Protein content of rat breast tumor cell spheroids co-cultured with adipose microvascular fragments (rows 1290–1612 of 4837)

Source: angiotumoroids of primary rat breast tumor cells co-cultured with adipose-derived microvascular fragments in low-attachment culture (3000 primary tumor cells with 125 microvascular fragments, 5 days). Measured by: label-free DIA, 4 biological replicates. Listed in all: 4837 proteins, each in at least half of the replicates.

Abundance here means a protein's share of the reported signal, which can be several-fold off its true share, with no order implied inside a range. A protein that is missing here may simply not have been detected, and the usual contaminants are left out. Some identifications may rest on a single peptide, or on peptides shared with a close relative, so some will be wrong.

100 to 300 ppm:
A1m, Alpha-1-macroglobulin
Acbd3, Golgi resident protein GCP60
Cd59, CD59 glycoprotein
Clint1, Clathrin interactor 1
Ddx5, Probable ATP-dependent RNA helicase DDX5
Hdac2, Histone deacetylase 2
Tmem87a, Transmembrane protein 87A

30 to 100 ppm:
AABR07062753.1, Proteasome activator PA28 N-terminal domain-containing protein
Abhd14b, Putative protein-lysine deacylase ABHD14B
Abi1, Abl interactor 1
Acad9, Complex I assembly factor ACAD9, mitochondrial
Acat2, Acetyl-CoA acetyltransferase, cytosolic
Acp6, Acid phosphatase 6, lysophosphatidic
Acsl1, Long-chain-fatty-acid--CoA ligase 1
Acy1a, Aminoacylase-1A
Adpgk, ADP-dependent glucokinase
Adprs, ADP-ribosylserine hydrolase
Agps, Alkyldihydroxyacetonephosphate synthase, peroxisomal
Ahsa1, Activator of Hsp90 ATPase activity 1
Aimp2, Aminoacyl tRNA synthase complex-interacting multifunctional protein 2
Ak3, GTP:AMP phosphotransferase AK3, mitochondrial
Ak4, Adenylate kinase 4, mitochondrial
Akap2, A-kinase anchor protein 2
Aldh1l1, Cytosolic 10-formyltetrahydrofolate dehydrogenase
Aldh3a2, Aldehyde dehydrogenase family 3 member A2
Alg2, Alpha-1,3/1,6-mannosyltransferase ALG2
Alyref, Aly/REF export factor
Ampd3, AMP deaminase 3
Ankfy1, Ankyrin repeat and FYVE domain containing 1
Ano10, Anoctamin
Anp32e, Acidic leucine-rich nuclear phosphoprotein 32 family member E
Anpep, Aminopeptidase N
Ap1g1, AP-1 complex subunit gamma
Ap1m1, AP-1 complex subunit mu-1
Ap3b1, AP-3 complex subunit beta
Apip, Methylthioribulose-1-phosphate dehydratase
Apmap, Adipocyte plasma membrane-associated protein
Apool, MICOS complex subunit
Aqp1, Aquaporin-1
Arhgef7, Rho guanine nucleotide exchange factor 7
Arpp19, cAMP-regulated phosphoprotein 19
Atl2, Atlastin GTPase 2
Atp2b1, Plasma membrane calcium-transporting ATPase 1
Atp6ap1, V-type proton ATPase subunit S1
Bax, Apoptosis regulator BAX
Bcat1, Branched-chain-amino-acid aminotransferase, cytosolic
Bid, BH3-interacting domain death agonist
Blvra, Biliverdin reductase A
Brat1, BRCA1-associated ATM activator 1
Bst1, ADP-ribosyl cyclase/cyclic ADP-ribose hydrolase 2
Bzw1, eIF5-mimic protein 2
Ca5b, Carbonic anhydrase 5B, mitochondrial
Camk2d, Calcium/calmodulin-dependent protein kinase type II subunit delta
Cask, Peripheral plasma membrane protein CASK
Casp3, Caspase-3
Cbfb, Core-binding factor subunit beta
Cbx3, Chromobox 3
Cd151, CD151 antigen
Cd1d, Antigen-presenting glycoprotein CD1d
Cd81, CD81 antigen
Cdc42bpb, Serine/threonine-protein kinase MRCK beta
Cdk5rap3, CDK5 regulatory subunit-associated protein 3
Cfi, Complement factor I
Chchd4, Mitochondrial intermembrane space import and assembly protein 40
Chmp4b, Charged multivesicular body protein 4B
Clk2, Secretory carrier-associated membrane protein
Clns1a, Methylosome subunit pICln
Cmtm3, CKLF-like MARVEL transmembrane domain containing 3
Cnih4, Cornichon family AMPA receptor auxiliary protein 4
Cnpy3, Canopy FGF signaling regulator 3
Comp, Cartilage oligomeric matrix protein
Comt, Catechol O-methyltransferase
Cops2, COP9 signalosome complex subunit 2
Cops4, COP9 signalosome complex subunit 4
Cops5, COP9 signalosome subunit 5
Cops6, COP9 signalosome complex subunit 6
Cpne3, Copine 3
Crabp1, Cellular retinoic acid-binding protein 1
Crip2, Cysteine-rich protein 2
Csf3, Granulocyte colony-stimulating factor
Csnk2a1, Casein kinase II subunit alpha
Ctsz, Cathepsin Z
Cttn, Src substrate cortactin
Cul3, Cullin-3
Cybc1, Cytochrome b-245 chaperone 1
Cyfip1, Cytoplasmic FMR1-interacting protein
Dag1, Dystroglycan 1
Ddi2, DNA damage inducible 1 homolog 2
Ddr2, receptor protein-tyrosine kinase
Ddx6, DEAD-box helicase 6
Derl1, Derlin
Dhodh, Dihydroorotate dehydrogenase (quinone), mitochondrial
Dhps, Deoxyhypusine synthase
Dhx15, RNA helicase
Dlg1, Disks large homolog 1
Dnajc3, DnaJ homolog subfamily C member 3
Dpysl3, Dihydropyrimidinase-related protein 3
Dync1li2, Cytoplasmic dynein 1 light intermediate chain 2
Efhd2, EF-hand domain-containing protein D2
Eif1a, Eukaryotic translation initiation factor 1A
Eif2a, Eukaryotic translation initiation factor 2A
Eif3j, Eukaryotic translation initiation factor 3 subunit J
Eif3k, Eukaryotic translation initiation factor 3 subunit K
Eif4a2, Eukaryotic initiation factor 4A-II
Elavl1, ELAV-like protein 1
Eloc, Elongin-C
Emc1, ER membrane protein complex subunit 1
Emc2, ER membrane protein complex subunit 2
Emc8, ER membrane protein complex subunit 8
ENSRNOG00000069260, Cytosol aminopeptidase domain-containing protein
ENSRNOG00000069443, Heterogeneous nuclear ribonucleoprotein Q acidic domain-containing protein
Ephx1, Epoxide hydrolase 1
Ergic1, Endoplasmic reticulum-Golgi intermediate compartment protein
Erh, Enhancer of rudimentary homolog
Esyt2, Extended synaptotagmin 2
Ewsr1, EWS RNA-binding protein 1
Fam210a, Protein FAM210A
Fam98b, Family with sequence similarity 98, member B
Farp1, FERM, ARHGEF and pleckstrin domain-containing protein 1
Fkbp11, peptidylprolyl isomerase
Fkbp4, Peptidyl-prolyl cis-trans isomerase FKBP4
Fkbp8, Peptidyl-prolyl cis-trans isomerase FKBP8
Flnc, Filamin-C
Fxn, Frataxin, mitochondrial
Fyco1, FYVE and coiled-coil domain autophagy adaptor 1
Gabarapl2, Gamma-aminobutyric acid receptor-associated protein-like 2
Galns, N-acetylgalactosamine-6-sulfatase
Gfm1, Elongation factor G, mitochondrial
Gfpt1, Glutamine--fructose-6-phosphate aminotransferase [isomerizing] 1
Gfus, GDP-L-fucose synthase
Ggt1, Glutathione hydrolase 1 proenzyme
Glod4, Glyoxalase domain-containing protein 4
Gmps, GMP synthase [glutamine-hydrolyzing]
Gnaq, Guanine nucleotide-binding protein G(q) subunit alpha
Gnas, Guanine nucleotide-binding protein G(s) subunit alpha isoforms XLas
Grsf1, G-rich RNA sequence binding factor 1
Gstt2, Glutathione S-transferase theta-2
Guk1, guanylate kinase
Hbe1l-ps1, Globin family profile domain-containing protein
Hebp2, Heme binding protein 2
Hgs, Hepatocyte growth factor-regulated tyrosine kinase substrate
Hk3, Hexokinase-3
Hmgcl, Hydroxymethylglutaryl-CoA lyase, mitochondrial
Hnrnph1, Heterogeneous nuclear ribonucleoprotein H
Hspa1a/Hspa1b, Heat shock 70 kDa protein 1A
Htra2, HtrA serine peptidase 2
Ifi30, Gamma-interferon-inducible lysosomal thiol reductase
ifitm3, Interferon-induced transmembrane protein 3
Igf2bp2, Insulin-like growth factor 2 mRNA binding protein 2
Igfbp5, Insulin-like growth factor-binding protein 5
Il11, Interleukin-11
Il6, Interleukin-6
Ilk, Scaffold protein ILK
Impact, Protein IMPACT
Inpp5f, Inositol polyphosphate-5-phosphatase F
Itga1, Integrin alpha-1
Kif5b, Kinesin-1 heavy chain
Kpna3, Importin subunit alpha
Lamtor2, Late endosomal/lysosomal adaptor, MAPK and MTOR activator 2
Lamtor3, Ragulator complex protein LAMTOR3
Lin7c, Protein lin-7 homolog C
LOC686143, Similar to keratinocytes proline-rich protein
Lsm2, U6 snRNA-associated Sm-like protein LSm2
Lsm6, LSM6 homolog, U6 small nuclear RNA and mRNA degradation associated
Lsm7, LSM7 homolog, U6 small nuclear RNA and mRNA degradation associated
Lsm8, U6 snRNA-associated Sm-like protein LSm8
Lta4h, Leukotriene A-4 hydrolase
Magoh, Protein mago nashi homolog
Manba, Beta-mannosidase
Map1s, Microtubule-associated protein 1S
Map7d1, MAP7 domain-containing protein 1
Mbnl1, Muscleblind-like splicing regulator 1
Mccc1, Methylcrotonoyl-CoA carboxylase subunit alpha, mitochondrial
Mcts1, Malignant T-cell-amplified sequence 1
Me1, NADP-dependent malic enzyme
Metap1, Methionine aminopeptidase
Metap2, Methionine aminopeptidase 2
Mfsd10, Major facilitator superfamily domain containing 10
Mix23, Protein MIX23
Mlycd, Malonyl-CoA decarboxylase, mitochondrial
Mrpl38, Large ribosomal subunit protein mL38
Mtdh, Protein LYRIC
Mthfs, 5-formyltetrahydrofolate cyclo-ligase
Mtx2, Metaxin 2
Mycbp, Myc binding protein
Mydgf, Myeloid-derived growth factor
Myo1c, Unconventional myosin-Ic
Nagk, N-acetyl-D-glucosamine kinase
Naxe, NAD(P)H-hydrate epimerase
Nckap1, Nck-associated protein 1
Ncln, BOS complex subunit NCLN
Ndrg1, Protein NDRG1
Nenf, Neudesin
Neu1, Sialidase-1
Nudcd1, NudC domain-containing protein 1
Nudt5, ADP-sugar pyrophosphatase
Nudt9, ADP-ribose pyrophosphatase, mitochondrial
Oga, Protein O-GlcNAcase
P11517, Hemoglobin subunit beta-2
P2rx4, P2X purinoceptor 4
P4ha2, procollagen-proline 4-dioxygenase
Paip1, Poly(A) binding protein interacting protein 1
Patl1, Protein PAT1 homolog 1
Pc, Pyruvate carboxylase, mitochondrial
Pcmt1, Protein-L-isoaspartate(D-aspartate) O-methyltransferase
Pcnp, PEST proteolytic signal-containing nuclear protein
Pdap1, 28 kDa heat- and acid-stable phosphoprotein
Pdgfrb, Platelet-derived growth factor receptor beta
Pdxk, Pyridoxal kinase
Pef1, Peflin
Pfas, phosphoribosylformylglycinamidine synthase
Pgm2, phosphoglucomutase (alpha-D-glucose-1,6-bisphosphate-dependent)
Pi4k2a, Phosphatidylinositol 4-kinase type 2-alpha
Pigk, GPI-anchor transamidase
Pitpnb, Phosphatidylinositol transfer protein beta isoform
Ppic, Peptidyl-prolyl cis-trans isomerase
Ppif, Peptidyl-prolyl cis-trans isomerase F, mitochondrial
Ppp1r2, Protein phosphatase inhibitor 2
Ppp3ca, Protein phosphatase 3 catalytic subunit alpha
Prkar2b, cAMP-dependent protein kinase type II-beta regulatory subunit
Prps2, Ribose-phosphate pyrophosphokinase 2
Psmd9, 26S proteasome non-ATPase regulatory subunit 9
Psph, Phosphoserine phosphatase
Ptgr2, Prostaglandin reductase 2
Rab31, Ras-related protein Rab-31
Rab35, Ras-related protein Rab-35
Rab5a, Ras-related protein Rab-5A
Rab5if, RAB5 interacting factor
Rab9a, Ras-related protein Rab-9A
Rala, Ras-related protein Ral-A
Ralgapa2, Ral GTPase-activating protein subunit alpha-2
Rasa1, Ras GTPase-activating protein 1
Rcc2, Regulator of chromosome condensation 2
Rcn2, Reticulocalbin-2
Rdx, Radixin
Retsat, All-trans-retinol 13,14-reductase
Rmdn2, Regulator of microtubule dynamics protein 2
Rnpep, Aminopeptidase B
Rpia, ribose-5-phosphate isomerase
Rps6ka3, Ribosomal protein S6 kinase
Rraga, Ras-related GTP-binding protein A
Rras, Ras-related protein R-Ras
Rsu1, Ras suppressor protein 1
Rtca, RNA 3'-terminal-phosphate cyclase (ATP)
Ruvbl2, RuvB-like helicase
Sarnp, SAP domain-containing ribonucleoprotein
Scamp2, Secretory carrier-associated membrane protein
Sec23b, Protein transport protein SEC23
Sec23ip, SEC23 interacting protein
Sec24c, SEC24 homolog C, COPII coat complex component
Septin5, Septin-5
Serinc1, Serine incorporator 1
Serpinb9, Serpin family B member 9
Sf1, Splicing factor 1
Sfr1, Swi5-dependent recombination DNA repair protein 1 homolog
Sh3glb1, Endophilin-B1
Sigmar1, Sigma non-opioid intracellular receptor 1
Slc11a2, Natural resistance-associated macrophage protein 2
Slc12a9, Solute carrier family 12 member 9
Slc23a2, Solute carrier family 23 member 2
Slc25a10, Mitochondrial dicarboxylate carrier
Slc25a12, Electrogenic aspartate/glutamate antiporter SLC25A12, mitochondrial
Slc30a7, Zinc transporter 7
Slc6a6, Sodium- and chloride-dependent taurine transporter
Smurf1, E3 ubiquitin-protein ligase
Snrpd1, Small nuclear ribonucleoprotein Sm D1
Snrpd3, Small nuclear ribonucleoprotein Sm D3
Snrpf, Sm protein F
Soat1, Sterol O-acyltransferase 1
Sord, Sorbitol dehydrogenase
Spag9, Sperm associated antigen 9
Srp9, Signal recognition particle 9 kDa protein
Srpra, SRP receptor subunit alpha
Srrm2, Serine/arginine repetitive matrix 2
Srsf5, Serine/arginine-rich splicing factor 5
Ssb, Lupus La protein homolog
Ssbp1, Single-stranded DNA-binding protein, mitochondrial
Stam, Signal transducing adaptor molecule
Stk25, Serine/threonine kinase 25
Stoml2, Stomatin-like protein 2, mitochondrial
Stub1, E3 ubiquitin-protein ligase CHIP
Stx12, Syntaxin-12
Sumo1, Small ubiquitin-related modifier 1
Taf15, TATA-box binding protein associated factor 15
Tap2, Antigen peptide transporter 2
Tbc1d15, TBC1 domain family, member 15
Tcirg1, V-type proton ATPase subunit a
Thy1, Thy-1 membrane glycoprotein
Timm10, Mitochondrial import inner membrane translocase subunit Tim10
Timm44, Mitochondrial import inner membrane translocase subunit TIM44
Tm9sf2, Transmembrane 9 superfamily member 2
Tmed5, Transmembrane emp24 domain-containing protein 5
Tmem106b, Transmembrane protein 106B
Tmem109, Voltage-gated monoatomic cation channel TMEM109
Tmem230, Transmembrane protein 230
Tmx4, Thioredoxin-related transmembrane protein 4
Tnks1bp1, Tankyrase 1 binding protein 1
Tor1aip1, Torsin-1A-interacting protein 1
Trir, Telomerase RNA component interacting RNase
Tsnax, Translin-associated protein X
Tspan3, Tetraspanin
Tspan6, Tetraspanin
Ttgn1, Trans-Golgi network integral membrane protein TGN38
Twf2, Twinfilin actin-binding protein 2
Uba3, NEDD8-activating enzyme E1 catalytic subunit
Ubap2l, Ubiquitin associated protein 2-like
Ubl5, Ubiquitin-like 5
Ubqln1, Ubiquilin-1
Uchl3, Ubiquitin carboxyl-terminal hydrolase isozyme L3
Ufsp2, Ufm1-specific protease 2
Uggt1, UDP-glucose:glycoprotein glucosyltransferase 1
Umps, Uridine 5'-monophosphate synthase
Utrn, Utrophin
Vcl, Vinculin
Vkorc1, Vitamin K epoxide reductase complex subunit 1
Vps28, Vacuolar protein sorting-associated protein 28 homolog
Vps35l, VPS35 endosomal protein-sorting factor-like
Wdr5, WD repeat-containing protein 5
Wnt5a, Protein Wnt-5a
Yars1, Tyrosine--tRNA ligase, cytoplasmic
Yif1b, Protein YIF1B
Yipf4, Protein YIPF4
Ykt6, Synaptobrevin homolog YKT6